Title: Oryza sativa OsJ_04395, Calreticulin

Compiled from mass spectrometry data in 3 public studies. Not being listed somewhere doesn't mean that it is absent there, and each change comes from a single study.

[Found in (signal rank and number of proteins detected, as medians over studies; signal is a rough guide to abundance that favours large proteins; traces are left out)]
leaf; rank 1100 of 7800 (3 studies, 540 to 6800)
seed; rank 3400 of 6000 (1 study)

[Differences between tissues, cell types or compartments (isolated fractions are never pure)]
seed vs leaf [Oryza sativa]: 4.8-fold lower (n=3)